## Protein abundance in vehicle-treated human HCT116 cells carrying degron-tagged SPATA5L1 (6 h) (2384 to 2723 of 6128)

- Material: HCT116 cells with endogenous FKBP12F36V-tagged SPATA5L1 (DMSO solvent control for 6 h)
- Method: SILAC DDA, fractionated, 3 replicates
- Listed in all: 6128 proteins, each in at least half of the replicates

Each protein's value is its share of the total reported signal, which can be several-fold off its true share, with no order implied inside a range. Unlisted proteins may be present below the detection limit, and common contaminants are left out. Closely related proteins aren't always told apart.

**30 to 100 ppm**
Aladin (AAAS) [Q9NRG9]; ATP-binding cassette sub-family C member 4 (ABCC4) [O15439]; Long-chain-fatty-acid--CoA ligase 4 (ACSL4) [O60488]; Adenosine deaminase (ADA) [P00813]; Alpha-adducin (ADD1) [P35611]; Adipogenesis regulatory factor (ADIRF) [Q15847]; ATPase family gene 2 protein homolog A (AFG2A) [Q8NB90]; S-adenosylhomocysteine hydrolase-like protein 1 (AHCYL1) [O43865]; A-kinase anchor protein 13 (AKAP13) [Q12802]; Delta-1-pyrroline-5-carboxylate dehydrogenase, mitochondrial (ALDH4A1) [P30038]; RNA demethylase ALKBH5 (ALKBH5) [Q6P6C2]; AMP deaminase 2 (AMPD2) [Q01433]; Anaphase-promoting complex subunit 7 (ANAPC7) [Q9UJX3]; AP-3 complex subunit mu-1 (AP3M1) [Q9Y2T2]; Armadillo repeat-containing protein 10 (ARMC10) [Q8N2F6]; Armadillo repeat-containing protein 6 (ARMC6) [Q6NXE6]; Histone-lysine N-methyltransferase ASH1L (ASH1L) [Q9NR48]; Arginyl-tRNA--protein transferase 1 (ATE1) [O95260]; Copper transport protein ATOX1 (ATOX1) [O00244]; Endoplasmic reticulum transmembrane helix translocase (ATP13A1) [Q9HD20]; ATP synthase subunit epsilon-like protein, mitochondrial (ATP5F1EP2/ATP5F1E) [Q5VTU8]; V-type proton ATPase subunit S1 (ATP6AP1) [Q15904]; V-type proton ATPase subunit d 1 (ATP6V0D1) [P61421]; V-type proton ATPase subunit G 1 (ATP6V1G1) [O75348].
Lipid droplet-regulating VLDL assembly factor AUP1 (AUP1) [Q9Y679]; Bromodomain adjacent to zinc finger domain protein 2A (BAZ2A) [Q9UIF9]; Branched-chain-amino-acid aminotransferase, mitochondrial (BCAT2) [O15382]; Myc box-dependent-interacting protein 1 (BIN1) [O00499]; Nucleosome-remodeling factor subunit BPTF (BPTF) [Q12830]; BRO1 domain-containing protein BROX (BROX) [Q5VW32]; TATA-binding protein-associated factor 172 (BTAF1) [O14981]; UPF0696 protein C11orf68 (C11orf68) [Q9H3H3]; Protein C10 (C12orf57) [Q99622]; Calcium/calmodulin-dependent protein kinase type II subunit delta (CAMK2D) [Q13557]; Caspase-6 (CASP6) [P55212]; Caspase-7 (CASP7) [P55210]; Caveolin-2 (CAV2) [P51636]; CD81 antigen (CD81) [P60033]; Cell division cycle protein 27 homolog (CDC27) [P30260]; Cyclin-dependent kinase 4 (CDK4) [P11802]; CDKN2AIP N-terminal-like protein (CDKN2AIPNL) [Q96HQ2]; Centrosomal protein of 170 kDa (CEP170) [Q5SW79]; Centrosome-associated protein CEP250 (CEP250) [Q9BV73]; Ceramide synthase 2 (CERS2) [Q96G23]; CLIP-associating protein 1 (CLASP1) [Q7Z460]; CAP-Gly domain-containing linker protein 2 (CLIP2) [Q9UDT6]; Methylosome subunit pICln (CLNS1A) [P54105]; Mitochondrial disaggregase (CLPB) [Q9H078].
Atypical kinase COQ8A, mitochondrial (COQ8A) [Q8NI60]; Coronin-1A (CORO1A) [P31146]; Cytochrome c oxidase copper chaperone (COX17) [Q14061]; Carbamoyl-phosphate synthase [ammonia], mitochondrial (CPS1) [P31327]; Tyrosine-protein kinase CSK (CSK) [P41240]; Casein kinase I isoform delta (CSNK1D) [P48730]; Lysosomal protective protein (CTSA) [P10619]; Dipeptidyl peptidase 1 (CTSC) [P53634]; Cullin-4A (CUL4A) [Q13619]; Pre-mRNA-splicing factor CWC22 homolog (CWC22) [Q9HCG8]; NADH-cytochrome b5 reductase 1 (CYB5R1) [Q9UHQ9]; Cytochrome b-245 light chain (CYBA) [P13498]; 1,25-dihydroxyvitamin D(3) 24-hydroxylase, mitochondrial (CYP24A1) [Q07973]; CXXC motif containing zinc binding protein (CZIB) [Q9NWV4]; Probable ATP-dependent RNA helicase DDX49 (DDX49) [Q9Y6V7]; ATP-dependent RNA helicase DHX29 (DHX29) [Q7Z478]; ATP-dependent DNA/RNA helicase DHX36 (DHX36) [Q9H2U1]; Pre-mRNA-splicing factor ATP-dependent RNA helicase PRP16 (DHX38) [Q92620]; Death-inducer obliterator 1 (DIDO1) [Q9BTC0]; DnaJ homolog subfamily B member 6 (DNAJB6) [O75190]; DnaJ homolog subfamily C member 13 (DNAJC13) [O75165]; DnaJ homolog subfamily C member 2 (DNAJC2) [Q99543]; Zinc finger protein ubi-d4 (DPF2) [Q92785]; Dolichol-phosphate mannosyltransferase subunit 1 (DPM1) [O60762].
Protein dpy-30 homolog (DPY30) [Q9C005]; Dual specificity protein phosphatase 3 (DUSP3) [P51452]; Cytoplasmic dynein 1 intermediate chain 2 (DYNC1I2) [Q13409]; Cytoplasmic dynein 1 light intermediate chain 2 (DYNC1LI2) [O43237]; Dynein light chain 2, cytoplasmic (DYNLL2) [Q96FJ2]; Dynein light chain roadblock-type 1 (DYNLRB1/DYNLRB2) [Q9NP97]; Translation initiation factor eIF2B subunit epsilon (EIF2B5) [Q13144]; Elongator complex protein 3 (ELP3) [Q9H9T3]; Echinoderm microtubule-associated protein-like 2 (EML2) [O95834]; Exosome complex component RRP46 (EXOSC5) [Q9NQT4]; Protein NOXP20 (FAM114A1) [Q8IWE2]; Protein FAM98A (FAM98A) [Q8NCA5]; Fanconi anemia group I protein (FANCI) [Q9NVI1]; Fatty acyl-CoA reductase 1 (FAR1) [Q8WVX9]; F-box only protein 22 (FBXO22) [Q8NEZ5]; Adrenodoxin, mitochondrial (FDX1) [P10109]; FH1/FH2 domain-containing protein 1 (FHOD1) [Q9Y613]; FK506-binding protein 15 (FKBP15) [Q5T1M5]; Fragile X messenger ribonucleoprotein 1 (FMR1) [Q06787]; Protein FRG1 (FRG1) [Q14331]; Large ribosomal subunit protein mL64 (GADD45GIP1) [Q8TAE8]; Glutamate--cysteine ligase regulatory subunit (GCLM) [P48507]; Glutaredoxin-1 (GLRX) [P35754]; Guanine nucleotide-binding protein subunit alpha-11 (GNA11) [P29992].
Guanine nucleotide-binding protein G(s) subunit alpha isoforms short (GNAS) [P63092]; Golgin subfamily A member 2 (GOLGA2) [Q08379]; G patch domain-containing protein 4 (GPATCH4) [Q5T3I0]; Glycerol-3-phosphate dehydrogenase 1-like protein (GPD1L) [Q8N335]; Transcription initiation factor IIB (GTF2B) [Q00403]; Histidine--tRNA ligase, mitochondrial (HARS2) [P49590]; Holocytochrome c-type synthase (HCCS) [P53701]; Histone deacetylase 2 (HDAC2) [Q92769]; Histone deacetylase 4 (HDAC4) [P56524]; Lymphoid-specific helicase (HELLS) [Q9NRZ9]; Huntingtin-interacting protein 1 (HIP1) [O00291]; Hexokinase-2 (HK2) [P52789]; Helicase-like transcription factor (HLTF) [Q14527]; Hydroxymethylglutaryl-CoA lyase, mitochondrial (HMGCL) [P35914]; Estradiol 17-beta-dehydrogenase 11 (HSD17B11) [Q8NBQ5]; Protein HTATIP2 (HTATIP2) [Q9BUP3]; Serine protease HTRA2, mitochondrial (HTRA2) [O43464]; Isocitrate dehydrogenase [NAD] subunit gamma, mitochondrial (IDH3G) [P51553]; NF-kappa-B essential modulator (IKBKG) [Q9Y6K9]; Inositol monophosphatase 1 (IMPA1) [P29218]; Integrator complex subunit 4 (INTS4) [Q96HW7]; Importin-11 (IPO11) [Q9UI26]; Ras GTPase-activating-like protein IQGAP3 (IQGAP3) [Q86VI3]; Interferon regulatory factor 2-binding protein 2 (IRF2BP2) [Q7Z5L9].
Pre-mRNA-splicing factor ISY1 homolog (ISY1) [Q9ULR0]; Protein IWS1 homolog (IWS1) [Q96ST2]; Probable JmjC domain-containing histone demethylation protein 2C (JMJD1C) [Q15652]; Kazrin (KAZN) [Q674X7]; Kinesin-like protein KIF23 (KIF23) [Q02241]; Ragulator complex protein LAMTOR1 (LAMTOR1) [Q6IAA8]; Glutathione S-transferase LANCL1 (LANCL1) [O43813]; Leucine--tRNA ligase, mitochondrial (LARS2) [Q15031]; Lysocardiolipin acyltransferase 1 (LCLAT1) [Q6UWP7]; LEM domain-containing protein 2 (LEMD2) [Q8NC56]; Galectin-7 (LGALS7) [P47929]; Phospholysine phosphohistidine inorganic pyrophosphate phosphatase (LHPP) [Q9H008]; Lysophosphatidylcholine acyltransferase 1 (LPCAT1) [Q8NF37]; Volume-regulated anion channel subunit LRRC8E (LRRC8E) [Q6NSJ5]; E3 ubiquitin-protein ligase LRSAM1 (LRSAM1) [Q6UWE0]; Leucine-rich repeat and WD repeat-containing protein 1 (LRWD1) [Q9UFC0]; Protein LSM14 homolog A (LSM14A) [Q8ND56]; U6 snRNA-associated Sm-like protein LSm6 (LSM6) [P62312]; Protein LTV1 homolog (LTV1) [Q96GA3]; Putative RNA-binding protein Luc7-like 1 (LUC7L) [Q9NQ29]; Acyl-protein thioesterase 1 (LYPLA1) [O75608]; Complex III assembly factor LYRM7 (LYRM7) [Q5U5X0]; Mitotic spindle assembly checkpoint protein MAD1 (MAD1L1) [Q9Y6D9]; Protein MAK16 homolog (MAK16) [Q9BXY0].
Alpha-mannosidase 2 (MAN2A1) [Q16706]; MAPK-interacting and spindle-stabilizing protein-like (MAPK1IP1L) [Q8NDC0]; Serine/threonine-protein kinase MARK2 (MARK2) [Q7KZI7]; Membrane-bound acylglycerophosphatidylinositol O-acyltransferase MBOAT7 (MBOAT7) [Q96N66]; Methylcrotonoyl-CoA carboxylase beta chain, mitochondrial (MCCC2) [Q9HCC0]; Mediator of RNA polymerase II transcription subunit 1 (MED1) [Q15648]; eEF1A lysine and N-terminal methyltransferase (METTL13) [Q8N6R0]; Microfibrillar-associated protein 1 (MFAP1) [P55081]; Major facilitator superfamily domain-containing protein 10 (MFSD10) [Q14728]; Multiple myeloma tumor-associated protein 2 (MMTAG2) [Q9BU76]; MORC family CW-type zinc finger protein 3 (MORC3) [Q14149]; Mortality factor 4-like protein 1 (MORF4L1) [Q9UBU8]; rRNA methyltransferase 1, mitochondrial (MRM1) [Q6IN84]; Large ribosomal subunit protein bL17m (MRPL17) [Q9NRX2]; Large ribosomal subunit protein uL23m (MRPL23) [Q16540]; Large ribosomal subunit protein bL27m (MRPL27) [Q9P0M9]; Large ribosomal subunit protein uL3m (MRPL3) [P09001]; Small ribosomal subunit protein uS10m (MRPS10) [P82664]; ATP synthase F(0) complex subunit 8 (MT-ATP8) [P03928]; Metallothionein-1E (MT1E/MT1M) [P04732]; Translation initiation factor IF-2, mitochondrial (MTIF2) [P46199]; N-alpha-acetyltransferase 20 (NAA20) [P61599]; Alpha-soluble NSF attachment protein (NAPA) [P54920]; Gamma-soluble NSF attachment protein (NAPG) [Q99747].
Condensin complex subunit 2 (NCAPH) [Q15003]; Protein NDRG3 (NDRG3) [Q9UGV2]; Acyl carrier protein, mitochondrial (NDUFAB1) [O14561]; NADH dehydrogenase [ubiquinone] 1 alpha subcomplex assembly factor 4 (NDUFAF4) [Q9P032]; NADH dehydrogenase [ubiquinone] 1 beta subcomplex subunit 3 (NDUFB3) [O43676]; NADH dehydrogenase [ubiquinone] 1 beta subcomplex subunit 7 (NDUFB7) [P17568]; Nectin-2 (NECTIN2) [Q92692]; Ribosome quality control complex subunit NEMF (NEMF) [O60524]; NFU1 iron-sulfur cluster scaffold homolog, mitochondrial (NFU1) [Q9UMS0]; Na(+)/H(+) exchange regulatory cofactor NHE-RF2 (NHERF2) [Q15599]; 60S ribosome subunit biogenesis protein NIP7 homolog (NIP7) [Q9Y221]; Polynucleotide 5'-hydroxyl-kinase NOL9 (NOL9) [Q5SY16]; Nuclear receptor 2C2-associated protein (NR2C2AP) [Q86WQ0]; Nuclear receptor-binding protein (NRBP1) [Q9UHY1]; Nucleoporin Nup37 (NUP37) [Q8NFH4]; Origin recognition complex subunit 4 (ORC4) [O43929]; Oxysterol-binding protein-related protein 9 (OSBPL9) [Q96SU4]; Osteoclast-stimulating factor 1 (OSTF1) [Q92882]; Deubiquitinase OTUD6B (OTUD6B) [Q8N6M0]; 3-oxoacyl-[acyl-carrier-protein] synthase, mitochondrial (OXSM) [Q9NWU1]; Polyadenylate-binding protein-interacting protein 1 (PAIP1) [Q9H074]; Serine/threonine-protein kinase PAK 4 (PAK4) [O96013]; Paralemmin-1 (PALM) [O75781]; Protein PALS2 (PALS2) [Q9NZW5].
Bifunctional 3'-phosphoadenosine 5'-phosphosulfate synthase 2 (PAPSS2) [O95340]; Protein PAXX (PAXX) [Q9BUH6]; Protein PBDC1 (PBDC1) [Q9BVG4]; Lymphokine-activated killer T-cell-originated protein kinase (PBK) [Q96KB5]; Pyruvate carboxylase, mitochondrial (PC) [P11498]; PCI domain-containing protein 2 (PCID2) [Q5JVF3]; Choline-phosphate cytidylyltransferase A (PCYT1A) [P49585]; Ethanolamine-phosphate cytidylyltransferase (PCYT2) [Q99447]; Protein pelota homolog (PELO) [Q9BRX2]; Peroxisomal membrane protein PEX14 (PEX14) [O75381]; Profilin (PFN2) [C9J0J7]; PHD finger protein 6 (PHF6) [Q8IWS0]; Phosphatidylinositol-binding clathrin assembly protein (PICALM) [Q13492]; Peptidyl-prolyl cis-trans isomerase NIMA-interacting 1 (PIN1) [Q13526]; Phospholipase A-2-activating protein (PLAA) [Q9Y263]; Putative phospholipase B-like 2 (PLBD2) [Q8NHP8]; 1-phosphatidylinositol 4,5-bisphosphate phosphodiesterase delta-3 (PLCD3) [Q8N3E9]; 5'-3' exonuclease PLD3 (PLD3) [Q8IV08]; Xaa-Arg dipeptidase (PM20D2) [Q8IYS1]; Bifunctional polynucleotide phosphatase/kinase (PNKP) [Q96T60]; RNA-binding protein PNO1 (PNO1) [Q9NRX1]; Podocalyxin (PODXL) [O00592]; DNA polymerase alpha catalytic subunit (POLA1) [P09884]; DNA polymerase epsilon subunit 3 (POLE3) [Q9NRF9].
DNA-directed RNA polymerase I subunit RPA1 (POLR1A) [O95602]; DNA-directed RNA polymerases I, II, and III subunit RPABC3 (POLR2H) [P52434]; DNA-directed RNA polymerases I, II, and III subunit RPABC5 (POLR2L) [P62875]; Phosphopantothenate--cysteine ligase (PPCS) [Q9HAB8]; DNA primase small subunit (PRIM1) [P49642]; DNA primase large subunit (PRIM2) [P49643]; Mitochondrial ribonuclease P catalytic subunit (PRORP) [O15091]; Protein tyrosine phosphatase type IVA 2 (PTP4A2) [Q12974]; Tyrosine-protein phosphatase non-receptor type 6 (PTPN6) [P29350]; Queuine tRNA-ribosyltransferase accessory subunit 2 (QTRT2) [Q9H974]; Rab3 GTPase-activating protein catalytic subunit (RAB3GAP1) [Q15042]; Ras-related protein Rab-5B (RAB5B) [P61020]; Ras-related protein Rab-9A (RAB9A) [P51151]; Ras-related C3 botulinum toxin substrate 2 (RAC2) [P15153]; DNA repair protein RAD50 (RAD50) [Q92878]; Ran-binding protein 9 (RANBP9) [Q96S59]; Ras-related protein Rap-1A (RAP1A) [P62834]; Retinoblastoma-associated protein (RB1) [P06400]; Retinoblastoma-binding protein 5 (RBBP5) [Q15291]; RNA-binding protein 27 (RBM27) [Q9P2N5]; RNA-binding protein 3 (RBM3) [P98179]; RNA-binding protein 33 (RBM33) [Q96EV2]; Retinol dehydrogenase 14 (RDH14) [Q9HBH5]; ATP-dependent DNA helicase Q1 (RECQL) [P46063].
RalBP1-associated Eps domain-containing protein 1 (REPS1) [Q96D71]; Oligoribonuclease, mitochondrial (REXO2) [Q9Y3B8]; E3 ubiquitin-protein ligase RING1 (RING1) [Q06587]; Ribonuclease T2 (RNASET2) [O00584]; E3 ubiquitin-protein ligase RING2 (RNF2) [Q99496]; RNA polymerase II-associated protein 3 (RPAP3) [Q9H6T3]; Ribulose-phosphate 3-epimerase (RPE) [Q96AT9]; Ribonuclease P protein subunit p30 (RPP30) [P78346]; Pseudouridylate synthase RPUSD2 (RPUSD2) [Q8IZ73]; Mitochondrial mRNA pseudouridine synthase RPUSD3 (RPUSD3) [Q6P087]; Reticulon-3 (RTN3) [O95197]; RWD domain-containing protein 1 (RWDD1) [Q9H446]; Protein SAAL1 (SAAL1) [Q96ER3]; SAP30-binding protein (SAP30BP) [Q9UHR5]; Splicing factor, arginine/serine-rich 19 (SCAF1) [Q9H7N4]; Secretory carrier-associated membrane protein 1 (SCAMP1) [O15126]; Secretory carrier-associated membrane protein 2 (SCAMP2) [O15127]; Secretory carrier-associated membrane protein 3 (SCAMP3) [O14828]; Scavenger receptor class B member 1 (SCARB1) [Q8WTV0]; Protein SCO2 homolog, mitochondrial (SCO2) [O43819]; SCY1-like protein 2 (SCYL2) [Q6P3W7]; Translocation protein SEC62 (SEC62) [Q99442]; Translocation protein SEC63 homolog (SEC63) [Q9UGP8]; Splicing factor 3B subunit 4 (SF3B4) [Q15427].
Splicing factor 3B subunit 6 (SF3B6) [Q9Y3B4]; Splicing factor, suppressor of white-apricot homolog (SFSWAP) [Q12872]; SH3 and PX domain-containing protein 2B (SH3PXD2B) [A1X283]; Equilibrative nucleoside transporter 1 (SLC29A1) [Q99808]; Zinc transporter SLC39A7 (SLC39A7) [Q92504]; Ribosome biogenesis protein SLX9 homolog (SLX9) [Q9NSI2]; Sorting nexin-27 (SNX27) [Q96L92]; Sterol O-acyltransferase 1 (SOAT1) [P35610]; Signal peptidase complex subunit 3 (SPCS3) [P61009]; Cytospin-A (SPECC1L) [Q69YQ0]; Msx2-interacting protein (SPEN) [Q96T58]; Spindlin-1 (SPIN1) [Q9Y657]; Kunitz-type protease inhibitor 1 (SPINT1) [O43278]; Serine palmitoyltransferase 2 (SPTLC2) [O15270]; Sulfide:quinone oxidoreductase, mitochondrial (SQOR) [Q9Y6N5]; SLIT-ROBO Rho GTPase-activating protein 2 (SRGAP2) [O75044]; Serine/arginine-rich splicing factor 4 (SRSF4) [Q08170]; Protein phosphatase Slingshot homolog 3 (SSH3) [Q8TE77]; Stromal interaction molecule 1 (STIM1) [Q13586]; Serine/threonine-protein kinase 10 (STK10) [O94804]; Serine/threonine-protein kinase 4 (STK4) [Q13043]; Spermatid perinuclear RNA-binding protein (STRBP) [Q96SI9]; Striatin (STRN) [O43815]; Dolichyl-diphosphooligosaccharide--protein glycosyltransferase subunit STT3B (STT3B) [Q8TCJ2].
Syntaxin-12 (STX12) [Q86Y82]; Transcription elongation factor SPT4 (SUPT4H1) [P63272]; Nesprin-2 (SYNE2) [Q8WXH0]; Synaptogyrin-2 (SYNGR2) [O43760]; Transcription initiation factor TFIID subunit 4 (TAF4) [O00268]; Transcription initiation factor TFIID subunit 6 (TAF6) [P49848]; Tax1-binding protein 3 (TAX1BP3) [O14907]; TBC1 domain family member 10B (TBC1D10B) [Q4KMP7]; TBC1 domain family member 15 (TBC1D15) [Q8TC07]; Protein-glutamine gamma-glutamyltransferase 2 (TGM2) [P21980]; THO complex subunit 1 (THOC1) [Q96FV9]; THO complex subunit 3 (THOC3) [Q96J01]; THO complex subunit 7 (THOC7) [Q6I9Y2]; tRNA (guanine(6)-N(2))-methyltransferase THUMP3 (THUMPD3) [Q9BV44]; TIP41-like protein (TIPRL) [O75663]; Transmembrane 9 superfamily member 4 (TM9SF4) [Q92544]; Protein O-mannosyl-transferase TMTC3 (TMTC3) [Q6ZXV5]; Thioredoxin-related transmembrane protein 2 (TMX2) [Q9Y320]; Transportin-2 (TNPO2) [O14787]; Mitochondrial import receptor subunit TOM20 homolog (TOMM20) [Q15388]; DNA topoisomerase 2-alpha (TOP2A) [P11388]; Tripeptidyl-peptidase 2 (TPP2) [P29144]; TRIO and F-actin-binding protein (TRIOBP) [Q9H2D6]; Thyroid receptor-interacting protein 11 (TRIP11) [Q15643].
tRNA (guanine(37)-N(1))-methyltransferase (TRMT5) [Q32P41]; Transformation/transcription domain-associated protein (TRRAP) [Q9Y4A5]; Translocator protein (TSPO) [P30536]; Tubulin beta chain (TUBB) [P07437]; Tubulin beta-4A chain (TUBB4A) [P04350]; Gamma-taxilin (TXLNG) [Q9NUQ3]; Ubiquitin-like modifier-activating enzyme 5 (UBA5) [Q9GZZ9]; Ubiquitin-conjugating enzyme E2 D3 (UBE2D3) [P61077]; Ubiquitin-conjugating enzyme E2 G2 (UBE2G2) [P60604]; Protein unc-119 homolog B (UNC119B) [A6NIH7]; Unhealthy ribosome biogenesis protein 2 homolog (URB2) [Q14146]; Guanine nucleotide exchange factor VAV2 (VAV2) [P52735]; Intermembrane lipid transfer protein VPS13C (VPS13C) [Q709C8]; WW domain-containing adapter protein with coiled-coil (WAC) [Q9BTA9]; WD repeat-containing protein 26 (WDR26) [Q9H7D7]; pre-mRNA 3' end processing protein WDR33 (WDR33) [Q9C0J8]; WD repeat-containing protein 44 (WDR44) [Q5JSH3]; WD repeat-containing protein 5 (WDR5) [P61964]; WD repeat-containing protein 75 (WDR75) [Q8IWA0]; WD repeat-containing protein 89 (WDR89) [Q96FK6]; ATPase WRNIP1 (WRNIP1) [Q96S55]; Xaa-Pro aminopeptidase 3 (XPNPEP3) [Q9NQH7]; Exportin-T (XPOT) [O43592]; Tyrosine-protein kinase Yes (YES1) [P07947].
Zinc finger CCCH domain-containing protein 18 (ZC3H18) [Q86VM9]; Zinc finger protein 185 (ZNF185) [O15231]; DBIRD complex subunit ZNF326 (ZNF326) [Q5BKZ1]; E3 ubiquitin-protein ligase ZNF598 (ZNF598) [Q86UK7].